## DIC1, Mitochondrial dicarboxylate transporter in Saccharomyces cerevisiae

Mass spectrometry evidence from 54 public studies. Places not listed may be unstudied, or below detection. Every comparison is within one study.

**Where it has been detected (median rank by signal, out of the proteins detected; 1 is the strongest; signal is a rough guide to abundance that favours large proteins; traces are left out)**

cultured cells: no. 1700 of 3700 (45 studies, middle half 1000 to 2100)

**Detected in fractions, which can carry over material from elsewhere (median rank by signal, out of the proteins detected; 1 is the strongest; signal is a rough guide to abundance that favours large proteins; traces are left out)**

cultured cells, carbonate-washed membranes: no. 160 of 2900 (1 study)
cultured cells, ER membranes, Elo3 immunoisolation: no. 150 of 2100 (1 study)
cultured cells, mitochondria: no. 260 of 2800 (5 studies, 250 to 760)
cultured cells, vacuolar membrane: no. 340 of 2600 (1 study)
cultured cells, ER membranes, Rtn1 immunoisolation: no. 300 of 1600 (1 study)
cultured cells, crude membranes: no. 500 of 3500 (1 study)
cultured cells, 3,000 g pellet: no. 1000 of 3900 (1 study)
cultured cells, 1,000 g pellet: no. 1200 of 3900 (1 study)

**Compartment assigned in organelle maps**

mitochondrion: yeast cells

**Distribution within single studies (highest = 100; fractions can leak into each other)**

fractions of cultured cells: ER membranes, Rtn1 immunoisolation 100, carbonate-washed membranes 83, crude membranes 36, whole 21
fractions of cultured cells: 3,000 g pellet 100, 1,000 g pellet 77, 6,000 g pellet 25

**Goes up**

exponentially growing Saccharomyces cerevisiae W303 cells in YEPD medium at 25 °C | ubc4 deletion vs wild type | 1.4× (n=3)
whole cells of Saccharomyces cerevisiae strain BY4741 | oleate vs glucose as carbon source | 1.6× (n=4)

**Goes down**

Saccharomyces cerevisiae chemostat cultures at dilution rate 0.2 per hour | nitrogen limitation (C/N 30) vs carbon limitation | 2.5× (n=2)
Saccharomyces cerevisiae chemostat cultures at dilution rate 0.2 per hour | nitrogen limitation (C/N 50) vs carbon limitation | 3× (n=2)
Saccharomyces cerevisiae chemostat cultures at dilution rate 0.2 per hour | nitrogen limitation (C/N 115) vs carbon limitation | 4.3× (n=2)
Saccharomyces cerevisiae anchor-away strain cells | 42 °C for 30 min vs 25 °C, control strain | 3.3× (n=3)
Saccharomyces cerevisiae cells | gid4 deletion vs wild type, both on glucose | 1.6× (n=4)
Saccharomyces cerevisiae cells | gid9 deletion vs wild type, both on glucose | 1.6× (n=4)

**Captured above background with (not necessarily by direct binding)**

GFP-trap pull-downs from Saccharomyces cerevisiae W303 cells | Mcm4-GFP pull-down vs untagged control, both untreated | 2.4× (n=4)
Protein A affinity purifications from Saccharomyces cerevisiae mitochondria | Mic60-PA pull-down vs untagged wild-type control | 16× (n=4)
Psd1-His containing complexes from mitochondria of Saccharomyces cerevisiae | Psd1-His vs untagged wild type | 5.2× (n=4)

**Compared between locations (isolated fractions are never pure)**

Saccharomyces cerevisiae cells expressing Elo3 bait grown in SCD complete medium | Elo3-isolated ER membranes vs whole cell lysate | 7.5× higher (n=3)
Saccharomyces cerevisiae cells expressing Rtn1 bait grown in SCD complete medium | Rtn1-isolated ER membranes vs whole cell lysate | 7× higher (n=3)